== LEU1, 3-isopropylmalate dehydratase in Saccharomyces cerevisiae ==

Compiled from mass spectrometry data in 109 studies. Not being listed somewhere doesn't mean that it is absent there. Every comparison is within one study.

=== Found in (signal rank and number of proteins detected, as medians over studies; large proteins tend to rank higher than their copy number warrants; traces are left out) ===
- cultured cells	#180 of 2800 (94 studies, middle half 120 to 290)
- colonies	#630 of 2500 (1 study)
- yeast bread (Triticum aestivum with Saccharomyces cerevisiae)	#600 of 1400 (1 study)
- meiotic cells	#1100 of 2600 (1 study)

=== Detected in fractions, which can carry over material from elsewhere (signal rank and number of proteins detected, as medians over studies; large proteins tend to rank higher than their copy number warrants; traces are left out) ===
- cultured cells, ribosomes	#100 of 1900 (1 study)
- cultured cells, cytosol	#180 of 2600 (1 study)
- cultured cells, soluble fraction	#210 of 2700 (3 studies, 140 to 250)
- cultured cells, nucleus	#260 of 3400 (2 studies, 120 to 400)
- cultured cells, chromatin	#380 of 4300 (2 studies, 220 to 550)
- cultured cells, insoluble fraction	#420 of 3000 (2 studies, 320 to 510)
- cultured cells, 12,000 g pellet	#500 of 3600 (1 study)
- cultured cells, 24,000 g pellet	#490 of 3400 (1 study)
- cultured cells, 3,000 g pellet	#600 of 3900 (1 study)
- cultured cells, 1,000 g pellet	#630 of 3900 (1 study)
- cultured cells, mitochondria	#580 of 3300 (2 studies, 420 to 750)
- cultured cells, 6,000 g pellet	#660 of 4000 (1 study)

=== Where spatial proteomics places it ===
- cytosol	yeast cells

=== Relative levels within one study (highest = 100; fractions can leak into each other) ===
- fractions of cultured cells: whole 100, crude membranes 17, carbonate-washed membranes 14, ER membranes, Rtn1 immunoisolation 10
- fractions of cultured cells: 100 kDa filter retentate 100, 50 kDa filter retentate 58, 30 kDa filter retentate 5
- fractions of cultured cells: cytosol 100, 3,000 g pellet 24, 1,000 g pellet 21, 12,000 g pellet 19, down to 78,000 g pellet 6

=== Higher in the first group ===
- Saccharomyces cerevisiae P1 strain colonies grown 4 days on GMA medium | whi2 deletion vs wild type | 1.6-fold (n=3)
- Saccharomyces cerevisiae P1 strain colonies grown 4 days on GMA medium | psr1 psr2 double deletion vs wild type | 1.8-fold (n=3)
- Saccharomyces cerevisiae cells | 42 °C for 60 min vs 25 °C, Hsf1-depleted Msn2/4-deleted cells | 1.8-fold (n=3)
- Saccharomyces cerevisiae cells | Hsf1 depletion with Msn2/Msn4 deletion vs wild type, at 37 °C for 60 min | 1.7-fold (n=2)
- Saccharomyces cerevisiae cells | Hsf1 depletion with Msn2/Msn4 deletion vs wild type, at 42 °C for 60 min | 2.2-fold (n=3)
- Saccharomyces cerevisiae anchor-away strain cells | Hsf1 depletion with Msn2/Msn4 deletion vs control strain, at 37 °C for 30 min | 1.5-fold (n=3)
- Saccharomyces cerevisiae anchor-away strain cells | Hsf1 depletion with Msn2/Msn4 deletion vs control strain, at 42 °C for 30 min | 2.2-fold (n=3)
- diploid SK1 budding yeast cells | 5 h vs 0 h in sporulation medium | 2.4-fold (n=3)
- diploid SK1 budding yeast cells | 10 h vs 0 h in sporulation medium | 2.4-fold (n=3)
- clarified lysate of Saccharomyces cerevisiae BY4742 cells from log-phase culture | desiccated and rehydrated soluble fraction vs total lysate | 1.7-fold (n=3)
- Saccharomyces cerevisiae cells | gid9 deletion vs wild type, both on glucose | 1.5-fold (n=4)

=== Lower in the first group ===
- soluble fraction of Saccharomyces cerevisiae cultures | 46 °C for 10 min vs 25 °C | 2.6-fold (n=3)
- soluble fraction of Saccharomyces cerevisiae cultures | 46 °C for 30 min vs 25 °C | 26-fold (n=3)
- Saccharomyces cerevisiae cells grown in synthetic complete glucose medium | ups1Δ vs wild type | 1.6-fold (n=4)
- Saccharomyces cerevisiae cells | 37 °C for 60 min vs 25 °C, wild type | 2.9-fold (n=3)
- Saccharomyces cerevisiae cells grown on synthetic minimal glucose medium for 24 h | PMR1 deletion vs wild type | 1.6-fold (n=3)
- Saccharomyces cerevisiae BY4741 cells grown in YPD | 41°C for 4 h vs 25°C, in wild-type | 2.4-fold (n=3)
- Saccharomyces cerevisiae W303-derived yeast cells | atg13 deletion vs wild type, both under nitrogen starvation | 1.6-fold (n=3)
- Saccharomyces cerevisiae W303-derived yeast cells | atg13 pho81 double deletion vs wild type, both under nitrogen starvation | 1.7-fold (n=3)
- Saccharomyces cerevisiae cells | ethanol vs glucose as carbon source, wild type | 1.6-fold (n=4)
- whole cells of Saccharomyces cerevisiae strain BY4741 | oleate vs glucose as carbon source | 1.6-fold (n=4)
- mitochondria isolated from Saccharomyces cerevisiae YPH499 cells | 37 °C vs 23 °C in wild type | 2.8-fold (n=4)

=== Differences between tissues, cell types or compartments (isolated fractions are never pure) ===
- high-speed sedimentation fractions of cross-linked lysate of Saccharomyces cerevisiae cells expressing Myc-tagged Tpk3 | pellet vs supernatant fraction, unstressed | 16-fold lower (n=3)
- Saccharomyces cerevisiae cells expressing Elo3 bait grown in SCD complete medium | Elo3-isolated ER membranes vs whole cell lysate | 2.8-fold lower (n=3)
- Saccharomyces cerevisiae cells expressing Rtn1 bait grown in SCD complete medium | Rtn1-isolated ER membranes vs whole cell lysate | 2.5-fold lower (n=3)

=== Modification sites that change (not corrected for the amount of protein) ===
- S359 phosphorylation (P07264): Saccharomyces cerevisiae wild-type cells grown in synthetic dextrose complete medium | nitrogen starvation vs exponential growth, wild type | 5.3-fold higher (n=6)
- S44 phosphorylation (P07264): Saccharomyces cerevisiae cells grown in SD medium | 8 days of starvation vs exponential growth, both untreated | quantified only in day 8 untreated (n=3)
- S488 phosphorylation (P07264): Saccharomyces cerevisiae BY4741 cells | starvation vs exponential growth | 5.3-fold lower (n=2)
- S495 phosphorylation (P07264): Saccharomyces cerevisiae cells grown in SD medium | 8 days of starvation vs exponential growth, both untreated | quantified only in exponential untreated (n=3)
- S495 phosphorylation (P07264): Saccharomyces cerevisiae BY4741 cells | starvation vs exponential growth | 20-fold lower (n=2)
- S503 phosphorylation (P07264): Saccharomyces cerevisiae cells grown in synthetic dextrose complete medium | rapamycin for 1 h vs untreated, in npr1 deletion cells | 2-fold higher (n=3)
- S533 phosphorylation (P07264): Saccharomyces cerevisiae cells grown in synthetic dextrose complete medium | rapamycin for 1 h vs untreated, in npr1 deletion cells | 1.6-fold higher (n=3)
- S82 phosphorylation (P07264): Saccharomyces cerevisiae cells grown in SD medium | 8 days of starvation vs exponential growth, both untreated | 3.8-fold higher (n=3)
- T345 phosphorylation (P07264): Saccharomyces cerevisiae wild-type cells grown in synthetic dextrose complete medium | nitrogen starvation vs exponential growth, wild type | 2.1-fold lower (n=6)